# Gallus gallus SRSF5A (Serine/arginine-rich splicing factor 5a)

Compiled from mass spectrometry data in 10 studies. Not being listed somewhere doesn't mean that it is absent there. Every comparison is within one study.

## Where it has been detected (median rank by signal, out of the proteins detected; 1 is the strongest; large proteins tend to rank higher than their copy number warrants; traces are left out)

- chondrogenic micromass culture [#300 of 5900 (1 study)]
- midbrain [#1000 of 5800 (1 study)]
- DT40 cells [#1100 of 5100 (2 studies, 680 to 1500)]
- bursa of Fabricius (Gallus gallus with Reticuloendotheliosis virus) [#1500 of 5600 (1 study)]
- embryonic fibroblasts [#1300 of 2300 (1 study)]
- brain [#2300 of 6300 (1 study)]
- liver [#2200 of 5300 (1 study)]

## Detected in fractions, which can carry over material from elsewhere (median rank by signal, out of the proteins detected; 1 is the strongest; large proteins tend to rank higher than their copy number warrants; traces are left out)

- DT40 cells, chromatin [#120 of 4200 (1 study)]

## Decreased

- chondrogenic micromass cultures from chicken embryonic limb bud chondroprogenitor cells | day 15 vs day 1 of chondrogenic culture | 1.6-fold (n=3)
- chondrogenic micromass cultures from chicken embryonic limb bud chondroprogenitor cells | day 6 vs day 1 of chondrogenic culture | 3.3-fold (n=3)

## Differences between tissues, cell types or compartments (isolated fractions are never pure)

- Gallus gallus embryo cells | migrasomes (collagen) vs cell body | 3.8-fold lower (n=3)
- Gallus gallus embryo cells | migrasomes (trypsin) vs cell body | 4-fold lower (n=2)

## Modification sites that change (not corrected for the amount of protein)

- S256+S259 phosphorylation (A0A1D5P407): chicken embryos (blastoderm) | 4 h incubation at 37.8 °C vs diapause | 1.4-fold higher (n=3)